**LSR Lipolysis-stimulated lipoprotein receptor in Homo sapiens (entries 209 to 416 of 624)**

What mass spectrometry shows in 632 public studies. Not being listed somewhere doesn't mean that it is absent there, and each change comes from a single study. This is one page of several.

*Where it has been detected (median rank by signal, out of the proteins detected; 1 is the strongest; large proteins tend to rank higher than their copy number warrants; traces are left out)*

  urothelial cells (Homo sapiens with BK polyomavirus) [#3600 of 7500 (1 study)]
  NCI-H1568 cells [#3500 of 7200 (1 study)]
  KURAMOCHI cells [#2900 of 5100 (1 study)]
  nasal epithelium ALI culture [#2700 of 4300 (1 study)]
  naive pluripotent stem cells [#2700 of 4300 (1 study)]
  kidney tubular epithelial cells [#4000 of 9200 (1 study)]
  RKO cells [#3500 of 7100 (4 studies, 3400 to 3800)]
  colon mucosa [#2600 of 3700 (2 studies, 2200 to 2900)]
  K562 cells [#3300 of 6200 (17 studies, middle half 2700 to 3600)]
  OVCAR-8 cells [#3400 of 6600 (1 study)]
  adrenal gland [#3500 of 6900 (2 studies, 2700 to 4400)]
  2-cell embryo [#3300 of 6100 (1 study)]
  placenta barrier model [#3500 of 7000 (1 study)]
  SKOV3-IP1 cells [#3400 of 6300 (1 study)]
  PNT1A cells [#3100 of 5300 (1 study)]
  iPSC-derived cardioids [#2900 of 4600 (1 study)]
  choroid plexus organoids [#3400 of 6300 (1 study)]
  A2780 cells [#3700 of 7300 (3 studies, 2900 to 4700)]
  NCI-H1975 cells [#3800 of 7900 (1 study)]
  A549 cells (Homo sapiens with Influenza A virus) [#4100 of 8800 (2 studies, 2800 to 5300)]
  mammary epithelial and breast cancer cell lines [#2800 of 4300 (1 study)]
  A549-ACE2 cells (Homo sapiens with Severe acute respiratory syndrome coronavirus 2) [#3400 of 6000 (2 studies, 3000 to 3800)]
  OV231 cells [#3700 of 7200 (1 study)]
  foreskin fibroblasts [#4100 of 9000 (1 study)]
  NCI-H292 cells [#3400 of 6000 (1 study)]
  A549-hACE2 cells (Homo sapiens with Severe acute respiratory syndrome coronavirus 2) [#3600 of 6700 (1 study)]
  A549-hACE2 cells [#3600 of 6700 (1 study)]
  A1847 cells [#2900 of 4400 (1 study)]
  iPSC-derived cardiomyocytes [#3600 of 6500 (3 studies, 2700 to 3800)]
  kidney tubulointerstitium [#3700 of 6800 (1 study)]
  A549-ACE2 cells [#3500 of 6000 (2 studies, 3000 to 3900)]
  KCNR cells [#4200 of 8700 (1 study)]
  293T cells [#3300 of 5400 (2 studies, 2100 to 4600)]
  pluripotent stem cells [#3500 of 5600 (1 study)]
  SK-MEL-28 cells [#4800 of 11000 (1 study)]
  skin organoid epidermis [#3900 of 7100 (1 study)]
  QBI-293 cells [#3900 of 7000 (1 study)]
  intestinal epithelial cell monolayers [#3500 of 5500 (1 study)]
  low-grade serous ovarian carcinoma cell lines [#3500 of 5500 (1 study)]
  H460 cells [#3800 of 6500 (1 study)]
  mammary xenograft tumor (Homo sapiens with Mus musculus) [#4300 of 8100 (1 study)]
  cultured breast cell line [#4000 of 6900 (1 study)]
  MIA PaCa-2 cells [#4400 of 8600 (1 study)]
  NCI-H929 cells [#4400 of 8500 (1 study)]
  organotypic epidermis [#3900 of 6700 (1 study)]
  RPMI-8226 cells [#3800 of 6200 (2 studies, 2900 to 4700)]
  SW1990 cells [#4100 of 7000 (1 study)]
  LP-1 cells [#4400 of 8100 (1 study)]
  HEK293T cells (Homo sapiens with Severe acute respiratory syndrome coronavirus 2) [#3500 of 5200 (1 study)]
  Merkel cell carcinoma xenograft tumor (Homo sapiens with Mus musculus) [#5100 of 11000 (1 study)]
  MFM223 and MDA-MB-231 cells [#4100 of 6900 (1 study)]
  A375 cells [#4700 of 9000 (1 study)]
  LM3 cells [#3600 of 5300 (1 study)]
  renal proximal tubular epithelial cells (Homo sapiens with BK polyomavirus) [#4400 of 7500 (1 study)]
  renal proximal tubular epithelial cells [#4400 of 7500 (1 study)]
  A549-ACE2 cells (Homo sapiens with Severe acute respiratory syndrome-related coronavirus) [#3800 of 5700 (1 study)]
  MDA-MB-231 cells [#4300 of 7000 (7 studies, 1800 to 5200)]
  AsPC-1 cells [#4200 of 6700 (1 study)]
  kidney [#4100 of 6400 (1 study)]
  RCC4 cells [#4100 of 6300 (1 study)]
  Hs 578T cells [#3800 of 5500 (1 study)]
  kidney cortex [#4100 of 6200 (1 study)]
  blastocyst [#4000 of 5800 (1 study)]
  head and neck squamous cell carcinoma tumor [#5000 of 9200 (1 study)]
  A549 cells [#4500 of 7500 (9 studies, middle half 3700 to 5000)]
  PANC-1 cells [#4500 of 7200 (2 studies, 4100 to 4900)]
  293T cells (Homo sapiens with Severe acute respiratory syndrome coronavirus 2) [#4600 of 7600 (1 study)]
  1321N1 cells [#5500 of 11000 (1 study)]
  SNU-423 cells [#4300 of 6600 (1 study)]
  HMy2.C1R cells [#4800 of 7700 (1 study)]
  A-498 cells [#4700 of 7400 (1 study)]
  LM2 cells [#4700 of 7100 (1 study)]
  iPSC-derived dopaminergic neurons [#5200 of 8800 (1 study)]
  CD4+ T cells [#5000 of 7700 (1 study)]
  HMC3 cells [#5200 of 8100 (2 studies, 4800 to 5500)]
  MAST109 cells [#5400 of 8700 (1 study)]
  lymphoma cell lines [#5600 of 9100 (1 study)]
  OV81.2 cells [#5000 of 7200 (1 study)]
  KBM-7 cells [#5200 of 7500 (1 study)]
  OCI-Ly1 cells [#5400 of 7900 (1 study)]
  SH-SY5Y cells [#5800 of 8700 (1 study)]
  Mast97 cells [#5800 of 8700 (1 study)]

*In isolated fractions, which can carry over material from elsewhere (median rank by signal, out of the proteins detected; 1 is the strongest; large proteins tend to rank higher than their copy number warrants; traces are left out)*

  BxPC-3 cells, culture medium [#49 of 2600 (1 study)]
  colorectal cancer organoids, culture medium [#95 of 3700 (1 study)]
  AGS cells, extracellular vesicles (Homo sapiens with Helicobacter pylori) [#70 of 1600 (1 study)]
  HBEC34-KT cells, culture medium [#140 of 5000 (1 study)]
  AGS cells, extracellular vesicles [#75 of 1400 (1 study)]
  MDA-MB-468 cells, culture medium [#100 of 2400 (1 study)]
  HCC4011 cells, culture medium [#65 of 850 (1 study)]
  PC-3 cells, extracellular vesicles [#71 of 1000 (1 study)]
  A431 cells, culture medium [#83 of 1100 (1 study)]
  Caco-2 cells, extracellular vesicles [#110 of 1700 (1 study)]
  SK-OV-3 cells, extracellular vesicles [#97 of 1200 (1 study)]
  Capan-2 cells, culture medium [#69 of 560 (1 study)]
  COLO 205 cells, extracellular vesicles [#150 of 2100 (1 study)]
  HCT116 cells, culture medium [#170 of 2400 (2 studies, 120 to 220)]
  BxPC-3 cells, extracellular vesicles (Homo sapiens with Rattus norvegicus) [#110 of 960 (1 study)]
  MCF10A cells, extracellular vesicles [#140 of 1500 (2 studies, 130 to 160)]
  BxPC-3 cells, extracellular vesicles [#95 of 650 (1 study)]
  keratinocytes, culture medium [#140 of 1400 (2 studies, 120 to 170)]
  HEK293T cells, extracellular vesicles [#180 of 2100 (3 studies, 180 to 500)]
  K562 cells, extracellular vesicles [#170 of 1700 (2 studies, 120 to 210)]
  SW480 cells, extracellular vesicles [#160 of 1600 (2 studies, 140 to 180)]
  H1975 cells, culture medium [#100 of 640 (1 study)]
  HNSCC cell lines, culture medium [#220 of 3000 (1 study)]
  pancreatic cells, culture medium [#80 of 370 (1 study)]
  HCC4006 cells, culture medium [#130 of 850 (1 study)]
  1411H cells, culture medium [#140 of 990 (1 study)]
  pancreatic cancer cell lines, culture medium [#190 of 1800 (1 study)]
  K562 cells, lysosomal insoluble fraction [#270 of 3600 (1 study)]
  HT-29 cells, extracellular vesicles [#240 of 2300 (1 study)]
  retinal pigment epithelium, mitochondria-enriched fraction [#320 of 4100 (1 study)]
  HCT116 cells, extracellular vesicles [#220 of 1800 (1 study)]
  COLO 205 cells, culture medium [#270 of 2200 (1 study)]
  HT-29 cells, culture medium [#270 of 2200 (1 study)]
  N/TERT keratinocytes, cell surface [#310 of 2800 (1 study)]
  LS1034 cells, culture medium [#450 of 5700 (1 study)]
  LAPC-4 cells, extracellular vesicles [#450 of 5600 (1 study)]
  LoVo cells, extracellular vesicles [#280 of 2000 (1 study)]
  HCT116 cells, membranes [#390 of 3800 (1 study)]
  nasal epithelial cells, mucus [#410 of 4000 (1 study)]
  Caco-2 cells, culture medium [#310 of 2200 (1 study)]
  breast cancer cell lines, culture medium [#270 of 1500 (1 study)]
  MCF7 cells, extracellular vesicles [#290 of 1500 (4 studies, 90 to 620)]
  PANC-1 cells, extracellular vesicles [#380 of 2500 (1 study)]
  K562 cells, SMA-resistant membranes [#200 of 710 (1 study)]
  Caco-2 cells, membranes [#420 of 2600 (1 study)]
  brain microvascular endothelial cells, extracellular vesicles [#320 of 1500 (1 study)]
  amniotic fluid, extracellular vesicles [#540 of 4100 (2 studies, 410 to 670)]
  bronchial epithelial cells, mucus [#550 of 4000 (1 study)]
  RL95-2 cells, extracellular vesicles [#340 of 1400 (1 study)]
  HaCaT cells, culture medium [#320 of 1300 (1 study)]
  pancreatic ductal adenocarcinoma cells, secretome [#530 of 3100 (1 study)]
  virions (Zaire ebolavirus with Homo sapiens) [#560 of 3300 (1 study)]
  SW480 cells, culture medium [#600 of 3700 (2 studies, 420 to 770)]
  PANC-1 cells, culture medium [#410 of 1600 (3 studies, 130 to 630)]
  cerebrospinal fluid, bead-enriched fraction [#400 of 1500 (1 study)]
  blood plasma, depleted of abundant proteins [#530 of 2600 (2 studies, 340 to 720)]
  MIHA cells, extracellular vesicles [#470 of 1800 (1 study)]
  MDA-MB-231 cells, extracellular vesicles [#480 of 1800 (4 studies, 220 to 590)]
  LNCaP cells, extracellular vesicles [#690 of 3800 (1 study)]
  K562 cells, lysosomes [#680 of 3700 (1 study)]
  pancreatic cancer cell lines, cell surface [#670 of 3600 (1 study)]
  HEK293 cells, exported nanoparticle-condensate complexes [#570 of 2500 (1 study)]
  MDA-MB-231 cells, culture medium [#560 of 2500 (2 studies, 550 to 580)]
  PNT2 cells, membranes [#640 of 3000 (1 study)]
  Man-13 embryonic stem cells, culture medium [#560 of 2300 (1 study)]
  HEK293T cells, lysosomes [#640 of 2700 (1 study)]
  urine, extracellular vesicles [#640 of 2800 (2 studies, 520 to 760)]
  cerebral cortex, microvessels [#970 of 6100 (1 study)]
  SK-BR-3 cells, membranes [#630 of 2500 (1 study)]
  KM12L4a cells, culture medium [#670 of 2700 (1 study)]
  NCI-H358 tumoroids, extracellular matrix extract [#650 of 2500 (1 study)]
  HEK293 cells, mitochondria [#940 of 5200 (2 studies, 780 to 1100)]
  P493-6 cells, membranes [#720 of 2700 (1 study)]
  K562 cells, mitochondria insoluble fraction [#780 of 2700 (1 study)]
  Expi293F cells, extracellular vesicles [#810 of 2900 (1 study)]
  HCT116 cells, nucleus [#1000 of 4700 (1 study)]
  A549 cells, early endosomes (Homo sapiens with Influenza A virus) [#1300 of 7400 (1 study)]

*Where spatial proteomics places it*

  plasma membrane [Flp-In 293 cells, U2OS cells, HEK293 cells, CFBE41o- cells]

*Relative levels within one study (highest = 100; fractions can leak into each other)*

  endometrium cancer cell lines 100, esophagus cancer cell lines 76, prostate cancer cell lines 63, stomach cancer cell lines 61, down to central nervous system cancer cell lines 7
  HCC70 cells 100, HCC1954 cells 88, HCC1937 cells 82, HCC1187 cells 66, down to BT-549 cells 40
  hepatocytes 100
  induced pluripotent stem cells 100, embryoid bodies 55, foreskin fibroblasts 10
  HT-29 cells 100, induced pluripotent stem cells 55, RKO cells 31
  embryonic stem cells 100, embryoid bodies 72, foreskin fibroblasts 47
  embryonic stem cells 100, embryoid bodies 80, foreskin fibroblasts 40
  CCRF-SB cells 100, COG-LL-356h cells 94, MHH-CALL-2 cells 91, TALL-104 cells 41, down to DND-41 cells 3
  MCF7 cells extracellular vesicles 100, ZR-75 cells extracellular vesicles 49, MDA-MB-453 cells extracellular vesicles 40, MDA-MB-231 cells extracellular vesicles 6
  SU.86.86 cells 100, KYSE-270 cells 39, COR-L24 cells 28, TT cells 17
  CAL-33 cells 100, HEK293T cells 27, SK-N-AS cells 3, Jurkat cells 2
  HCT116 cells 100, HEK293T cells 41, U2OS cells 30, RPE1 cells 2
  A431 cells 100, NCI-H2030 cells 42, MCF7 cells 34, K562 cells 25, down to NCI-H1975 cells 15
  HPAC cells 100, Panc 10.05 cells 58, SW1990 cells 27, AsPC-1 cells 25, down to PANC-1 cells 5
  Huh-6 cells 100, Hep3B cells 99, HepG2 cells 86, Huh7 cells 83, down to HLE cells 2
  NCI-H1975 cells culture medium 100, NCI-H1437 cells culture medium 93, NCI-H23 cells culture medium 8
  NIH:OVCAR-3 cells 100, CaOV3 cells 89, OVSAHO cells 41, IGROV1 cells 34, down to A2780 cells 23
  fractions of neural stem cells: nucleus 100, whole 58, cytosol 35
  fractions of DiFi cells: extracellular vesicles 100, heavy extracellular vesicles 33
  fractions of HEK293T cells: REEP5-positive ER membrane vesicles 100, microsomes 93, whole 35
  fractions of MDA-MB-231 cells: small extracellular vesicles 100, large extracellular vesicles 23, blebbisomes 20, motile vesicles 12

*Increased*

  SARS-CoV-2 infection vs mock, both vehicle-treated, in primary normal human bronchial epithelial cells (NHBE) grown in culture: 2× (n=6)
  differentiated cells vs stem cells, in differentiated epithelial cells of human colon organoids grown in vitro vs stem cells of human colon organoids grown in vitro: 1.5× (n=3)
  FBL knockdown vs scrambled control, 48 h, in cultured human cells: 1.4× (n=3)
  FBL knockdown vs scrambled control, 96 h, in cultured human cells: 1.6× (n=3)
  STM METTL3 inhibitor vs DMSO, in cultured human cells: 1.6× (n=4)
  toxic epidermal necrolysis vs healthy skin, in pan-cytokeratin-positive keratinocytes laser-microdissected from FFPE skin biopsies of people: 2.1× (n=5)
  Barrett's esophagus vs normal esophagus, in esophageal biopsies from humans: 2.5× (n=5)
  5 µM FRB44 vs untreated, in patient-derived GNS166 glioma stem cells cultured as adherent neural stem cell cultures: quantified only in FRB44 (n=4)
  5 µM FRB56 vs untreated, in patient-derived GNS166 glioma stem cells cultured as adherent neural stem cell cultures: quantified only in FRB56 (n=4)
  chloroquine vs untreated, in human Hap1 cells: 1.7× (n=2)
  hypoxia (1% O2, 1 week) vs normoxia (21% O2), in human HEK293 wild-type cells: 1.5× (n=3)
  chronic heat stress 39 °C for 4 days vs 37 °C, wild type, in human HEK293T cells: 2× (n=3)
  chronic heat stress 39 °C for 4 days vs 37 °C, Hsp90α knockout, in human HEK293T cells: 1.8× (n=3)
  LYSET knockout vs wild type, in lysosomes purified from human HEK293T cells: 3.5× (n=3)
  10 mM FAC vs untreated, in human Huh7 hepatoma cells: 1.6× (n=4)
  10 mM FAC with copper vs untreated, in human Huh7 hepatoma cells: 1.5× (n=4)
  iPSC 201B7 vs parental dermal fibroblasts, in human induced pluripotent stem cells 201B7 vs human dermal fibroblasts HDF1388 in culture: quantified only in iPSC (n=3)
  day 17 of differentiation vs day 0 iPSCs, in human Ff-I01 iPSCs differentiated into hepatocyte-like cells in 2D culture: 1.8× (n=2)
  day 21 of differentiation vs day 0 iPSCs, in human Ff-I01 iPSCs differentiated into hepatocyte-like cells in 2D culture: 1.6× (n=3)
  MYLIP knockdown vs non-targeting control, in lysosomes isolated by Lyso-IP from human K562 CRISPRi cells (total lysosomal extract): 1.6× (n=3)
  ATP6V1E1 knockdown vs non-targeting control, in lysosomes isolated by Lyso-IP from human K562 CRISPRi cells (total lysosomal extract): 1.7× (n=3)
  FGF2 (24 h) vs control, in human MCF-7 breast cancer cells: 2.1× (n=3)
  FGF4 (24 h) vs control, in human MCF-7 breast cancer cells: 1.8× (n=3)
  co-culture with neural progenitor cells vs spheroids alone, in human MCF-7 breast cancer cells FACS-sorted from 3D spheroids: 1.5× (n=4)
  DOT1L inhibitor plus EZH2 inhibitor vs DMSO, in human OCI-Ly8 diffuse large B cell lymphoma cells: 1.9× (n=4)
  day 59 duct-like organoids vs day 13 pancreatic progenitors, in pancreatic cells differentiated in vitro from human embryonic stem cell line HUES8: 2.5× (n=3)
  500 nM brequinar (7 days) vs DMSO, in human PaTu-8902 pancreatic cancer cells: 1.5× (n=3)